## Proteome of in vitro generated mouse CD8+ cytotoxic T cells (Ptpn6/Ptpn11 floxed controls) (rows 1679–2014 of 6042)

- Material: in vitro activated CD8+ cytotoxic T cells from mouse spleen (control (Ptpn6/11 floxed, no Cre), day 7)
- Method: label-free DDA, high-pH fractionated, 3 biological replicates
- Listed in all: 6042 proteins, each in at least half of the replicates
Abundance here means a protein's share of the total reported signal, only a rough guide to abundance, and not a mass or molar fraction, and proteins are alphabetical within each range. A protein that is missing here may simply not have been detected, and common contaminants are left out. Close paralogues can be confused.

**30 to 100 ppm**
- Abi1, Abl interactor 1
- Ablim1, Actin-binding LIM protein 1
- Acad9, Complex I assembly factor ACAD9, mitochondrial
- Acads, Short-chain specific acyl-CoA dehydrogenase, mitochondrial
- Aco1, Cytoplasmic aconitate hydratase
- Adnp, Activity-dependent neuroprotector homeobox protein
- Agfg1, Arf-GAP domain and FG repeat-containing protein 1
- Ahcyl1, S-adenosylhomocysteine hydrolase-like protein 1
- Akt1, RAC-alpha serine/threonine-protein kinase
- Ankrd17, Ankyrin repeat domain-containing protein 17
- Arap1, Arf-GAP with Rho-GAP domain, ANK repeat and PH domain-containing protein 1
- Arf4, ADP-ribosylation factor 4
- Arfgap2, ADP-ribosylation factor GTPase-activating protein 2
- Arglu1, Arginine and glutamate-rich protein 1
- Arhgap4, Rho GTPase activating protein 4
- Arl3, ADP-ribosylation factor-like protein 3
- Arl6ip5, PRA1 family protein 3
- Arsb, Arylsulfatase B
- Asrgl1, Isoaspartyl peptidase/L-asparaginase
- Atad1, Outer mitochondrial transmembrane helix translocase
- Atp2b4, Plasma membrane calcium-transporting ATPase 4
- Atp5f1e, ATP synthase F(1) complex subunit epsilon, mitochondrial
- Atp6v1c1, V-type proton ATPase subunit C 1
- Bcas2, Pre-mRNA-splicing factor SPF27
- Bri3bp, BRI3-binding protein
- Carm1, Histone-arginine methyltransferase CARM1
- Cblb, E3 ubiquitin-protein ligase CBL-B
- Ccdc12, Coiled-coil domain-containing protein 12
- Ccdc124, Coiled-coil domain-containing protein 124
- Ccdc47, PAT complex subunit CCDC47
- Ccnb1, G2/mitotic-specific cyclin-B1
- Cd3e, T-cell surface glycoprotein CD3 epsilon chain
- Cd44, CD44 antigen
- Cd82, CD82 antigen
- Cdk11b, Cyclin-dependent kinase 11B
- Cdk2, Cyclin-dependent kinase 2
- Cdk7, Cyclin-dependent kinase 7
- Cdk9, Cyclin-dependent kinase 9
- Cebpz, CCAAT/enhancer-binding protein zeta
- Cert1, Ceramide transfer protein
- Chmp2a, Charged multivesicular body protein 2a
- Clasp1, CLIP-associating protein 1
- Clptm1, Putative lipid scramblase CLPTM1
- Cltb, Clathrin light chain B
- Cmtr1, Cap-specific mRNA (nucleoside-2'-O-)-methyltransferase 1
- Cnot3, CCR4-NOT transcription complex subunit 3
- Cnot9, CCR4-NOT transcription complex subunit 9
- Cnpy2, Protein canopy homolog 2
- Cntrl, Centriolin
- Copz1, Coatomer subunit zeta-1
- Cpsf1, Cleavage and polyadenylation specificity factor subunit 1
- Cr1l, Complement component receptor 1-like protein
- Creld2, Protein disulfide isomerase Creld2
- Crot, Peroxisomal carnitine O-octanoyltransferase
- Cstf1, Cleavage stimulation factor subunit 1
- Ctbp1, C-terminal-binding protein 1
- Ctdp1, RNA polymerase II subunit A C-terminal domain phosphatase
- Ctnna1, Catenin alpha-1
- Cyb5r3, NADH-cytochrome b5 reductase 3
- Cyba, Cytochrome b-245 light chain
- Cyc1, Cytochrome c1, heme protein, mitochondrial
- Ddi2, Protein DDI1 homolog 2
- Ddx10, Probable ATP-dependent RNA helicase DDX10
- Ddx20, Probable ATP-dependent RNA helicase DDX20
- Ddx24, ATP-dependent RNA helicase DDX24
- Ddx41, Probable ATP-dependent RNA helicase DDX41
- Dhx36, ATP-dependent DNA/RNA helicase DHX36
- Dhx37, DEAH (Asp-Glu-Ala-His) box polypeptide 37
- Dhx38, Pre-mRNA-splicing factor ATP-dependent RNA helicase PRP16
- Dimt1, Dimethyladenosine transferase
- Dnajb1, DnaJ homolog subfamily B member 1
- Dnajb6, DnaJ homolog subfamily B member 6
- Dnpep, Aspartyl aminopeptidase
- Dpf2, Zinc finger protein ubi-d4
- Dpp9, Dipeptidyl peptidase 9
- Ebp, 3-beta-hydroxysteroid-Delta(8),Delta(7)-isomerase
- Eci1, Enoyl-CoA delta isomerase 1, mitochondrial
- Eea1, Early endosome antigen 1
- Eef1akmt4-Ece2, EEF1AKMT4-ECE2 readthrough transcript protein
- Efl1, Elongation factor-like GTPase 1
- Eif2b1, Translation initiation factor eIF2B subunit alpha
- Eif2b5, Translation initiation factor eIF2B subunit epsilon
- Eif4g3, Eukaryotic translation initiation factor 4 gamma 3
- Elp2, Elongator complex protein 2
- Eml4, Echinoderm microtubule-associated protein-like 4
- Ep300, Histone acetyltransferase p300
- Eps15l1, Epidermal growth factor receptor substrate 15-like 1
- Ergic1, Endoplasmic reticulum-Golgi intermediate compartment protein 1
- Exosc7, Exosome complex exonuclease RRP42
- Exosc9, Exosome complex component RRP45
- Faf1, FAS-associated factor 1
- Fkbp15, FK506-binding protein 15
- Fli1, Friend leukemia integration 1 transcription factor
- Fmr1, Fragile X messenger ribonucleoprotein 1
- Frg1, Protein FRG1
- Fryl, FRY like transcription coactivator
- Gak, Cyclin-G-associated kinase
- Galnt7, N-acetylgalactosaminyltransferase 7
- Gbf1, Golgi-specific brefeldin A-resistance guanine nucleotide exchange factor 1
- Gcat, 2-amino-3-ketobutyrate coenzyme A ligase, mitochondrial
- Gfus, GDP-L-fucose synthase
- Gigyf2, GRB10-interacting GYF protein 2
- Gimap8, GTPase IMAP family member 8
- Glyr1, Cytokine-like nuclear factor N-PAC
- Gmip, GEM-interacting protein
- Gmppa, Mannose-1-phosphate guanylyltransferase regulatory subunit alpha
- Gna13, Guanine nucleotide-binding protein subunit alpha-13
- Gnai3, Guanine nucleotide-binding protein G(i) subunit alpha-3
- Golga2, Golgin subfamily A member 2
- Golga3, Golgin subfamily A member 3
- Gpx1, Glutathione peroxidase 1
- Grwd1, Glutamate-rich WD repeat-containing protein 1
- Gsk3a, Glycogen synthase kinase-3 alpha
- Gsn, Gelsolin
- Gusb, Beta-glucuronidase
- Hadh, Hydroxyacyl-coenzyme A dehydrogenase, mitochondrial
- Heatr3, HEAT repeat-containing protein 3
- Hip1, Huntingtin-interacting protein 1
- Hip1r, Huntingtin-interacting protein 1-related protein
- Htatsf1, 17S U2 SnRNP complex component HTATSF1
- Igbp1, Immunoglobulin-binding protein 1
- Iigp1, Interferon-inducible GTPase 1
- Il2ra, Interleukin-2 receptor subunit alpha
- Inpp5b, Type II inositol 1,4,5-trisphosphate 5-phosphatase
- Ints1, Integrator complex subunit 1
- Ints7, Integrator complex subunit 7
- Itgb7, Integrin beta-7
- Itm2b, Integral membrane protein 2B
- Itpr3, Inositol 1,4,5-trisphosphate-gated calcium channel ITPR3
- Itsn2, Intersectin-2
- Kbtbd11, Kelch repeat and BTB domain-containing protein 11
- Kdm3a, Lysine-specific demethylase 3A
- Kif2c, Kinesin-like protein KIF2C
- Kifc1, Kinesin-like protein KIFC1
- Kntc1, Kinetochore-associated protein 1
- Kpna3, Importin subunit alpha-4
- Krr1, KRR1 small subunit processome component homolog
- Ktn1, Kinectin
- Lims1, LIM and senescent cell antigen-like-containing domain protein 1
- Lrba, Lipopolysaccharide-responsive and beige-like anchor protein
- Lrch4, Leucine-rich repeat and calponin homology domain-containing protein 4
- Ltn1, E3 ubiquitin-protein ligase listerin
- Luc7l, Putative RNA-binding protein Luc7-like 1
- Lypla1, Acyl-protein thioesterase 1
- Lzic, Protein LZIC
- Magt1, Dolichyl-diphosphooligosaccharide--protein glycosyltransferase subunit MAGT1
- Map4k1, Mitogen-activated protein kinase kinase kinase kinase 1
- Map7d1, MAP7 domain-containing protein 1
- Mapkapk2, MAP kinase-activated protein kinase 2
- Mark2, Serine/threonine-protein kinase MARK2
- Mat2b, Methionine adenosyltransferase 2 subunit beta
- Mbd2, Methyl-CpG-binding domain protein 2
- Memo1, Protein MEMO1
- Mfap1b/Mfap1a, Microfibrillar-associated protein 1B
- Mocs3, Adenylyltransferase and sulfurtransferase MOCS3
- Mrps27, Small ribosomal subunit protein mS27
- Mta3, Metastasis-associated protein MTA3
- Mycbp2, E3 ubiquitin-protein ligase MYCBP2
- Mydgf, Myeloid-derived growth factor
- Myef2, Myelin expression factor 2
- Myl1/Myl3, Myosin light chain 1/3, skeletal muscle isoform
- Myo18a, Unconventional myosin-XVIIIa
- Ndufa10, NADH dehydrogenase [ubiquinone] 1 alpha subcomplex subunit 10, mitochondrial
- Ndufa4, Cytochrome c oxidase subunit NDUFA4
- Ndufa9, NADH dehydrogenase [ubiquinone] 1 alpha subcomplex subunit 9, mitochondrial
- Ndufs2, NADH dehydrogenase [ubiquinone] iron-sulfur protein 2, mitochondrial
- Ndufs6, NADH dehydrogenase [ubiquinone] iron-sulfur protein 6, mitochondrial
- Ndufv2, NADH dehydrogenase [ubiquinone] flavoprotein 2, mitochondrial
- Nfkb2, Nuclear factor NF-kappa-B p100 subunit
- Ngly1, Peptide-N(4)-(N-acetyl-beta-glucosaminyl)asparagine amidase
- Nle1, Notchless protein homolog 1
- Nras, GTPase NRas
- Nsdhl, Sterol-4-alpha-carboxylate 3-dehydrogenase, decarboxylating
- Nt5c2, Cytosolic purine 5'-nucleotidase
- Nubp1, Cytosolic Fe-S cluster assembly factor NUBP1
- Nubp2, Cytosolic Fe-S cluster assembly factor NUBP2
- Nudcd1, NudC domain-containing protein 1
- Nufip2, FMR1-interacting protein NUFIP2
- Nup188, Nucleoporin NUP188
- Nup37, Nucleoporin Nup37
- Nup58, Nucleoporin p58/p45
- Opa1, Dynamin-like GTPase OPA1, mitochondrial
- P4ha1, Prolyl 4-hydroxylase subunit alpha-1
- Padi2, Protein-arginine deiminase type-2
- Papola, Poly(A) polymerase alpha
- Pbk, Lymphokine-activated killer T-cell-originated protein kinase
- Pc, Pyruvate carboxylase, mitochondrial
- Pck2, Phosphoenolpyruvate carboxykinase [GTP], mitochondrial
- Pdxdc1, Pyridoxal-dependent decarboxylase domain-containing protein 1
- Pelp1, Proline-, glutamic acid- and leucine-rich protein 1
- Pepd, Xaa-Pro dipeptidase
- Pfdn4, Prefoldin subunit 4
- Pgm2, Phosphopentomutase
- Phf6, PHD finger protein 6
- Pigs, GPI-anchor transamidase component PIGS
- Plekho2, Pleckstrin homology domain-containing family O member 2
- Pml, Protein PML
- Pmpcb, Mitochondrial-processing peptidase subunit beta
- Pold2, DNA polymerase delta subunit 2
- Polr1b, DNA-directed RNA polymerase I subunit RPA2
- Polr1c, DNA-directed RNA polymerases I and III subunit RPAC1
- Polr2c, DNA-directed RNA polymerase II subunit RPB3
- Ppme1, Protein phosphatase methylesterase 1
- Ppp4c, Serine/threonine-protein phosphatase 4 catalytic subunit
- Ppp4r2, Serine/threonine-protein phosphatase 4 regulatory subunit 2
- Prdx4, Peroxiredoxin-4
- Prim2, DNA primase large subunit
- Prkch, Protein kinase C eta type
- Prps1, Ribose-phosphate pyrophosphokinase 1
- Prpsap2, Phosphoribosyl pyrophosphate synthase-associated protein 2
- Psmg1, Proteasome assembly chaperone 1
- Ptpn2, Tyrosine-protein phosphatase non-receptor type 2
- Ptpn23, Tyrosine-protein phosphatase non-receptor type 23
- Pum1, Pumilio homolog 1
- Pus1, Pseudouridylate synthase 1 homolog
- Pycr2, Pyrroline-5-carboxylate reductase 2
- Pym1, Partner of Y14 and mago
- Rab11fip1, Rab11 family-interacting protein 1
- Rab35, Ras-related protein Rab-35
- Rab8b, Ras-related protein Rab-8B
- Rabepk, Rab9 effector protein with kelch motifs
- Rap2c, Ras-related protein Rap-2c
- Rbbp6, E3 ubiquitin-protein ligase RBBP6
- Rbm10, RNA-binding protein 10
- Rbm22, Pre-mRNA-splicing factor RBM22
- Rbm26, RNA-binding protein 26
- Rbm27, RNA-binding protein 27
- Rcl1, RNA 3'-terminal phosphate cyclase-like protein
- Rela, Transcription factor p65
- Rexo2, Oligoribonuclease, mitochondrial
- Ric8a, Chaperone Ric-8A
- Rigi, Antiviral innate immune response receptor RIG-I
- Rnaseh2b, Ribonuclease H2 subunit B
- Rnf40, E3 ubiquitin-protein ligase BRE1B
- Rnmt, mRNA cap guanine-N(7) methyltransferase
- Rock1, Rho-associated protein kinase 1
- Rpa3, Replication protein A 14 kDa subunit
- Rpl7l1, Large ribosomal subunit protein uL30-like 1
- Rpp30, Ribonuclease P protein subunit p30
- Rtn4, Reticulon-4
- Samm50, Sorting and assembly machinery component 50 homolog
- Sbno1, Protein strawberry notch homolog 1
- Scyl2, SCY1-like protein 2
- Sdf4, 45 kDa calcium-binding protein
- Seh1l, Nucleoporin SEH1
- Sephs1, Selenide, water dikinase 1
- Sepsecs, O-phosphoseryl-tRNA(Sec) selenium transferase
- Setd3, Actin-histidine N-methyltransferase
- Sf3b4, Splicing factor 3B subunit 4
- Sf3b6, Splicing factor 3B subunit 6
- Sfr1, Swi5-dependent recombination DNA repair protein 1 homolog
- Sh3bgrl, Adapter Sh3bgrl
- Sh3gl1, Endophilin-A2
- Shcbp1, SHC SH2 domain-binding protein 1
- Sipa1, Signal-induced proliferation-associated protein 1
- Skic2, Superkiller complex protein 2
- Slc16a3, Monocarboxylate transporter 4
- Slc4a1ap, Solute carrier family 4 (anion exchanger), member 1, adaptor protein
- Sltm, SAFB-like transcription modulator
- Smap2, Stromal membrane-associated protein 2
- Smarcb1, SWI/SNF-related matrix-associated actin-dependent regulator of chromatin subfamily B member 1
- Smndc1, Survival of motor neuron-related-splicing factor 30
- Snx6, Sorting nexin-6
- Sod2, Superoxide dismutase [Mn], mitochondrial
- Sp100, Nuclear autoantigen Sp-100
- Spag7, Sperm-associated antigen 7
- Spout1, 28S rRNA (uridine-N(3))-methyltransferase
- Sqstm1, Sequestosome-1
- Srp14, Signal recognition particle 14 kDa protein
- Srsf10, Serine/arginine-rich splicing factor 10
- Srsf11, Serine and arginine-rich splicing factor 11
- Stag2, Cohesin subunit SA-2
- Stat4, Signal transducer and activator of transcription 4
- Stt3b, Dolichyl-diphosphooligosaccharide--protein glycosyltransferase subunit STT3B
- Sumo1, Small ubiquitin-related modifier 1
- Suz12, Polycomb protein Suz12
- Swap70, Switch-associated protein 70
- Syne3, Nesprin-3
- Tango2, Transport and Golgi organization 2 homolog
- Taok3, Serine/threonine-protein kinase TAO3
- Tbrg4, FAST kinase domain-containing protein 4
- Tfip11, Tuftelin-interacting protein 11
- Tial1, Nucleolysin TIAR
- Timm9, Mitochondrial import inner membrane translocase subunit Tim9
- Tm9sf2, Transmembrane 9 superfamily member 2
- Tm9sf3, Transmembrane 9 superfamily member 3
- Tmed2, Transmembrane emp24 domain-containing protein 2
- Tmed7, Transmembrane emp24 domain-containing protein 7
- Tmem214, Transmembrane protein 214
- Tnpo3, Transportin-3
- Tomm20, Mitochondrial import receptor subunit TOM20 homolog
- Trim25, E3 ubiquitin/ISG15 ligase TRIM25
- Trip13, Pachytene checkpoint protein 2 homolog
- Trir, Telomerase RNA component interacting RNase
- Trpv2, Transient receptor potential cation channel subfamily V member 2
- Tsfm, Elongation factor Ts, mitochondrial
- Tyms, Thymidylate synthase
- Uba3, NEDD8-activating enzyme E1 catalytic subunit
- Ube2c, Ubiquitin-conjugating enzyme E2 C
- Ube2z, Ubiquitin-conjugating enzyme E2 Z
- Ube4b, Ubiquitin conjugation factor E4 B
- Ubl4a, Ubiquitin-like protein 4A
- Ubqln2, Ubiquilin-2
- Uck2, Uridine-cytidine kinase 2
- Ufd1, Ubiquitin recognition factor in ER-associated degradation protein 1
- Ugcg, Ceramide glucosyltransferase
- Unc45a, Protein unc-45 homolog A
- Upf2, Regulator of nonsense transcripts 2
- Urb1, Nucleolar pre-ribosomal-associated protein 1
- Usp10, Ubiquitin carboxyl-terminal hydrolase 10
- Utp3, Something about silencing protein 10
- Utp6, U3 small nucleolar RNA-associated protein 6 homolog
- Vcpip1, Deubiquitinating protein VCPIP1
- Vps26b, Vacuolar protein sorting-associated protein 26B
- Vps28, Vacuolar protein sorting-associated protein 28 homolog
- Vps36, Vacuolar protein-sorting-associated protein 36
- Vta1, Vacuolar protein sorting-associated protein VTA1 homolog
- Wapl, Wings apart-like protein homolog
- Wasf2, Actin-binding protein WASF2
- Wbp11, WW domain-binding protein 11
- Wdr5, WD repeat-containing protein 5
- Wdr74, WD repeat-containing protein 74
- Wdr82, WD repeat-containing protein 82
- Xab2, Pre-mRNA-splicing factor SYF1
- Xpot, Exportin-T
- Xrcc6, X-ray repair cross-complementing protein 6
- Xrn1, 5'-3' exoribonuclease 1
- Ykt6, Synaptobrevin homolog YKT6
- Ythdf1, YTH domain-containing family protein 1
- Zfr, Zinc finger RNA-binding protein
- Zmpste24, CAAX prenyl protease 1 homolog
- Znf593, Zinc finger protein 593
- Znf622, Cytoplasmic 60S subunit biogenesis factor ZNF622
- Znf638, Zinc finger protein 638
- Zranb2, Zinc finger Ran-binding domain-containing protein 2
- Zw10, Centromere/kinetochore protein zw10 homolog